Title: mcm7, DNA replication licensing factor MCM7, Danio rerio

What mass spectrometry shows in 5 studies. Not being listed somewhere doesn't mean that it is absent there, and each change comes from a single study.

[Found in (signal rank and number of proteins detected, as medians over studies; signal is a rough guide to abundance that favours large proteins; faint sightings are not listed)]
• PAC2 cells; no. 720 of 6400 (1 study)
• testis; no. 500 of 1100 (1 study)
• embryo; no. 760 of 1500 (1 study)
• larval trunk; no. 2700 of 5700 (1 study)
• sperm; no. 3200 of 4700 (1 study)

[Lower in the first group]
• day 14 (stationary phase) vs day 8 (exponential phase) [zebrafish PAC2 embryonic cell line cultured cells]: 1.8-fold (n=4)
• day 28 (late stationary phase) vs day 4 (early exponential phase) [zebrafish PAC2 embryonic cell line cultured cells]: 4.9-fold (n=3)
• day 18 (early stationary phase) vs day 7 (mid-exponential phase) [zebrafish PAC2 embryonic cell line cultured cells]: 3.8-fold (n=3)